Fibrinopeptide A (2-15)

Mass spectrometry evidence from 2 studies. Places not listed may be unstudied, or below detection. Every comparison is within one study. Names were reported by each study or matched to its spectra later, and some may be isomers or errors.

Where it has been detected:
- blood serum (Homo sapiens)	1 study
- blood serum (Homo sapiens with Plasmodium falciparum)	1 study
- blood plasma (Homo sapiens)	1 study

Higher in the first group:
- Plasmodium falciparum malaria vs before infection, in serum of children: 1.8× (n=99)